Neurospora crassa NCU09746, Gephyrin, variant [V5IM07]

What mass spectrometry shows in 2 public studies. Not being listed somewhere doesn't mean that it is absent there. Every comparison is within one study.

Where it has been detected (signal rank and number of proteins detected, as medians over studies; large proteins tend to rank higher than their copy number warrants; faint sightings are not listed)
- conidia  rank 1300 of 3600 (1 study)
- cultured cells  rank 1500 of 3600 (1 study)
- mycelium  rank 1500 of 3600 (1 study)